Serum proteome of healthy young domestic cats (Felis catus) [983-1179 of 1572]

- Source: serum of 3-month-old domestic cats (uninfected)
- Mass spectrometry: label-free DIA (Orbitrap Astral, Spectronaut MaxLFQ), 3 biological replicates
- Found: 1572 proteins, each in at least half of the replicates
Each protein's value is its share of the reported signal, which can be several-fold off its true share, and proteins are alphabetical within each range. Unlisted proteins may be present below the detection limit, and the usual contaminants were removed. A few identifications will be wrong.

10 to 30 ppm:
Gene name,Protein
A0A2I2U8P7,Histone H2B
A0A2I2V1B7,"alpha-1,2-Mannosidase"
A0A5F5XR90,WH2 domain-containing protein
ABCF1,ATP binding cassette subfamily F member 1
ACE,Angiotensin-converting enzyme
ACLY,ATP-citrate synthase
ADAM15,ADAM metallopeptidase domain 15
ADAMTSL2,ADAMTS like 2
AHSP,Alpha hemoglobin stabilizing protein
ANKFY1,Ankyrin repeat and FYVE domain containing 1
ANXA6,Annexin
AP1G1,AP-1 complex subunit gamma
AP1M1,AP-1 complex subunit mu-1
AP3D1,Adaptor related protein complex 3 subunit delta 1
AP3M1,AP-3 complex subunit mu-1
APOA5,Apolipoprotein A-V
ARCN1,Coatomer subunit delta
ARG1,Arginase
ARHGEF1,Rho guanine nucleotide exchange factor 1
ARPC5,Actin-related protein 2/3 complex subunit 5
ATP2A3,Calcium-transporting ATPase
ATP6V1A,H(+)-transporting two-sector ATPase
AVEN,Apoptosis and caspase activation inhibitor
B3GNT8,Hexosyltransferase
BIN2,Bridging integrator 2
C5orf34,Chromosome 5 open reading frame 34
CCN1,CCN family member 1
CCT3,T-complex protein 1 subunit gamma
CDC37,Hsp90 co-chaperone Cdc37
CLASP1,Cytoplasmic linker associated protein 1
CNN2,Calponin
COL11A1,Collagen type XI alpha 1 chain
COPG2,Coatomer subunit gamma
COPS3,COP9 signalosome complex subunit 3
COPZ1,Coatomer subunit zeta
CORO1B,Coronin
CRKL,"CRK like proto-oncogene, adaptor protein"
CRYAB,Alpha-crystallin B chain
DBI,Acyl-CoA-binding protein
DDI2,Ubiquitin-like domain-containing protein
DKKL1,Dickkopf like acrosomal protein 1
DNAJC13,DnaJ heat shock protein family (Hsp40) member C13
DPYSL2,Dihydropyrimidinase-related protein 2
DYNC1H1,"Dynein heavy chain, cytosolic"
EIF1AX,Eukaryotic translation initiation factor 4C
EIF2S2,Eukaryotic translation initiation factor 2 subunit 2
EIF4G2,Eukaryotic translation initiation factor 4 gamma 2
ENO3,Beta-enolase
EPHX2,Epoxide hydrolase 2
ESYT2,Extended synaptotagmin 2
EXOC4,Exocyst complex component Sec8
FAM161B,nucleoside diphosphate phosphatase
FHIP2A,FHF complex subunit HOOK interacting protein 2A
FLAI-K,MHC class I antigen
FLNB,Filamin B
GARS1,Glycine--tRNA ligase
GART,Trifunctional purine biosynthetic protein adenosine-3
GBP1,Guanylate binding protein 1
GCLC,Glutamate--cysteine ligase
GDF10,Growth differentiation factor 10
GFPT1,glutamine--fructose-6-phosphate transaminase (isomerizing)
GIP,Gastric inhibitory polypeptide
GMPR,GMP reductase
GPC4,Glypican 4
GYPA,Glycophorin-A
HEXB,Beta-hexosaminidase
HNRNPA3,Heteroous nuclear ribonucleoprotein A3
HNRNPC,RRM domain-containing protein
HNRNPD,Heteroous nuclear ribonucleoprotein D
HPCAL1,Hippocalcin-like protein 1
HPRT1,Hypoxanthine phosphoribosyltransferase
HSPA4,Heat shock 70 kDa protein 4
IGF1,Insulin-like growth factor I
IMMT,MICOS complex subunit MIC60
INHBA,Inhibin beta A chain
IPO7,Importin 7
ITGA11,Integrin subunit alpha 11
ITGB2,Integrin beta
ITGB5,Integrin beta
KHDRBS1,"KH RNA binding domain containing, signal transduction associated 1"
LAP3,Cytosol aminopeptidase
LIPC,Hepatic triacylglycerol lipase
LOC101095941,ADP/ATP translocase
LOC101098498,Lipocalin/cytosolic fatty-acid binding domain-containing protein
LOC102901316,Carbonyl reductase (NADPH)
LOC109494275,Small ribosomal subunit protein uS8
LRBA,LPS responsive beige-like anchor protein
LRRC40,Leucine rich repeat containing 40
LRRC57,Leucine rich repeat containing 57
LYVE1,Lymphatic vessel endothelial hyaluronan receptor 1
MAN2A1,Alpha-mannosidase
MAP2K2,Dual specificity mitogen-activated protein kinase kinase 2
MAP2K3,mitogen-activated protein kinase kinase
MAPK14,mitogen-activated protein kinase
MAPRE3,Microtubule associated protein RP/EB family member 3
MGAT4B,"Alpha-1,3-mannosyl-glycoprotein 4-beta-N-acetylglucosaminyltransferase B"
MMP19,Matrix metallopeptidase 19
MON2,Protein MON2 homolog
MTHFD1,"C-1-tetrahydrofolate synthase, cytoplasmic"
MVK,Mevalonate kinase
MYBBP1A,MYB binding protein 1a
MYL9,Myosin regulatory light polypeptide 9
MYOC,Myocilin
NAP1L4,Nucleosome assembly protein 1 like 4
NBEA,Neurobeachin
NEDD8,
NRAS,
NSF,Vesicle-fusing ATPase
NUDCD3,NudC domain containing 3
OLA1,Obg-like ATPase 1
OXSR1,Serine/threonine-protein kinase OSR1
PAK2,non-specific serine/threonine protein kinase
PARK7,protein deglycase
PCDHAC2,"Protocadherin alpha subfamily C, 2"
PCMT1,Protein-L-isoaspartate(D-aspartate) O-methyltransferase
PCTP,Phosphatidylcholine transfer protein
PDCD10,Programmed cell death 10
PDLIM5,PDZ and LIM domain 5
PECAM1,Platelet and endothelial cell adhesion molecule 1
PFKL,ATP-dependent 6-phosphofructokinase
PFKM,ATP-dependent 6-phosphofructokinase
PGLS,6-phosphogluconolactonase
PIP4K2A,Phosphatidylinositol 5-phosphate 4-kinase type-2 alpha
PITPNB,Phosphatidylinositol transfer protein beta isoform
PKDCC,"Protein kinase domain containing, cytoplasmic"
PLEC,Plectin
PMEL,Premelanosome protein
PMM2,Phosphomannomutase
PPA1,Inorganic pyrophosphatase
PPP2R5A,Serine/threonine-protein phosphatase 2A 56 kDa regulatory subunit
PRELP,Proline and arginine rich end leucine rich repeat protein
PRKAR1A,cAMP-dependent protein kinase type I-alpha regulatory subunit
PRKAR2A,cAMP-dependent protein kinase type II-alpha regulatory subunit
PRKCD,protein kinase C
PRKCSH,Glucosidase 2 subunit beta
PRXL2A,Peroxiredoxin-like 2A
PSMA2,Proteasome subunit alpha type
PSMA5,Proteasome subunit alpha type
PSMC3,"Proteasome 26S subunit, ATPase 3"
PSMC4,26S proteasome regulatory subunit 6B
PSMC6,"Proteasome 26S subunit, ATPase 6"
PSMD3,"Proteasome 26S subunit, non-ATPase 3"
PSMF1,Proteasome inhibitor PI31 subunit
PTBP3,Polypyrimidine tract binding protein 3
PTGES3,Prostaglandin E synthase 3
PTK7,Protein tyrosine kinase 7 (inactive)
PTP4A2,Protein tyrosine phosphatase 4A2
PTPN12,Tyrosine-protein phosphatase non-receptor type 12
PTPN6,Tyrosine-protein phosphatase non-receptor type
PTPRC,protein-tyrosine-phosphatase
PTPRM,protein-tyrosine-phosphatase
RAB11FIP5,RAB11 family interacting protein 5
RAB38,Ras-related protein Rab
RASA3,RAS p21 protein activator 3
REEP5,Receptor expression-enhancing protein
RIC8A,Synembryn
RPE,Ribulose-phosphate 3-epimerase
RPL5,Large ribosomal subunit protein uL18
RPL6,60S ribosomal protein L6
RPL7,Large ribosomal subunit protein uL30
RPLP2,Large ribosomal subunit protein P2
RPS5,Ribosomal protein S5
RPS6,Small ribosomal subunit protein eS6
SAR1A,Small COPII coat GTPase SAR1A
SCG3,Secretogranin-3
SCGB1A1,Uteroglobin
SH3BGRL3,SH3 domain-binding glutamic acid-rich-like protein 3
SKP1,S-phase kinase-associated protein 1
SLC25A6,ADP/ATP translocase
SMPD1,Sphingomyelin phosphodiesterase
SNRPD1,Small nuclear ribonucleoprotein Sm D1
SNX2,Sorting nexin-2
SNX3,Sorting nexin-3
SPTA1,"Spectrin alpha, erythrocytic 1"
SRC,Tyrosine-protein kinase
SRP54,Signal recognition particle 54 kDa protein
SRP68,Signal recognition particle subunit SRP68
SRP72,Signal recognition particle subunit SRP72
SRSF2,Serine/arginine-rich splicing factor 2
SRSF3,RRM domain-containing protein
SSH3,protein-serine/threonine phosphatase
THBS2,Thrombospondin 2
TKT,Transketolase
TNPO1,Transportin 1
TOR1B,Torsin family 1 member B
TPI1,Triosephosphate isomerase
TUBB3,Tubulin beta chain
TXNDC17,Thioredoxin domain-containing protein 17
UBAC1,UBA domain containing 1
UBE2K,E2 ubiquitin-conjugating enzyme
UBE2L3,E2 ubiquitin-conjugating enzyme
VARS1,Valine--tRNA ligase
VPS26A,"VPS26, retromer complex component A"
WFIKKN2,"WAP, follistatin/kazal, immunoglobulin, kunitz and netrin domain containing 2"
WIPF1,WAS/WASL interacting protein family member 1
YBX1,Y-box-binding protein 1
YWHAQ,14-3-3 protein theta